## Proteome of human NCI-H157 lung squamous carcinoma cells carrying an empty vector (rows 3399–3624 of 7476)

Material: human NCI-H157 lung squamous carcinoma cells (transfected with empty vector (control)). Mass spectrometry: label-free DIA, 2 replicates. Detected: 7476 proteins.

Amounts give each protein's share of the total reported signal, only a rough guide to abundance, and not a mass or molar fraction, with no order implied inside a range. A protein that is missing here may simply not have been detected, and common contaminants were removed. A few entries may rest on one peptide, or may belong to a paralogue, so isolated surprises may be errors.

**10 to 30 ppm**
ABCD1
ABHD16A
ADAM10
AGFG2
AGR2
AKAP8L
ALDH16A1
ALKBH5
ALMS1
APIP
APPL2
ARFGEF1
ARID1A
ATG9A
ATP2B4
ATP6V0A2
AURKB
AVEN
B4GAT1
BCL10
BCS1L
BPNT2
BUB1B
C1orf52
C2CD5
CALCOCO2
CASP6
CCDC59
CD9
CDC37L1
CDC42BPB
CDC45
CDH13
CDK5RAP1
CGGBP1
CHD1
COG1
COG4
COG5
COMMD7
CPPED1
CSRP2
CUL5
DCUN1D1
DDAH2
DENND4C
DHX33
DHX37
DPYSL2
EHBP1L1
EHMT1
EI24
EIF4EBP1
EIPR1
ELP3
EPS15
ERAL1
ERCC5
ETFDH
EXOC2
EXOC4
FADS3
FAM114A1
FAM210A
FN3K
GDE1
GID8
GLRX2
GLT8D1
GMDS
GNB4
GNPAT
GPN1
GTF2H4
GTF3C2
GTPBP8
HAUS8
HLA-B
HMCES
HMGN3
HPF1
HSP90AA4P
IFIH1
IKBKB
INO80E
IRGQ
ITGAV
JTB
KAT7
KIN
KLHDC4
KNTC1
KYAT3
LAMP2
LGALSL
LYRM7
MAGT1
MAPKAPK3
MCAT
MCOLN3
MEAK7
MEF2D
METTL5
MIPEP
MMUT
MOCS3
MON2
MRPL16
MRPS35
MTFP1
MUL1
MYCBP2
MYH11
NACA4P
NADK
NBN
NCAPD3
NCBP3
NDUFB7
NDUFC1
NECAP2
NECTIN2
NHLRC2
NMRAL1
NOL8
NR2C2AP
NT5E
NUMBL
NUSAP1
OPA1
OTULINL
PAAF1
PALS1
PARD3
PCCB
PCM1
PEX13
PEX14
PEX5
PIK3C3
PIP5K1A
PKLR
PLBD2
PLCL2
PLEKHA7
PLK1
PLSCR1
POGZ
POLR1E
PPHLN1
PPIL4
PPT1
PRORP
PRP4K
PRRC2B
PTBP3
PTCD1
PTDSS1
PUM1
QSOX2
RAB27A
RAB30
RAB3GAP1
RABEPK
RAI14
RALGAPB
RBMX2
REEP4
REPS1
RNGTT
RP2
RPP14
RPP38
RPTOR
RPUSD2
SBNO1
SDSL
SEPTIN8
SERPINB5
SERPINB8
SERPINB9
SHARPIN
SLC5A6
SLMAP
SMG8
SMURF1
SNIP1
SPC24
SRPK2
SS18
STAT6
STX6
SUGP1
SUPT7L
TBCE
TCIRG1
TFDP1
TFIP11
TIMM23
TLE5
TM7SF3
TMEM128
TMEM9
TNFRSF10B
TNFRSF1A
TOM1L1
TRAPPC5
TRIM3
TRIM56
TSR2
TTC9C
UBAP2
UQCC3
USP36
VPS33A
WAPL
WDHD1
WDR76
WTAP
XRCC4
YES1
YJU2
YTHDC2
YY1AP1
ZBTB7B
ZNF888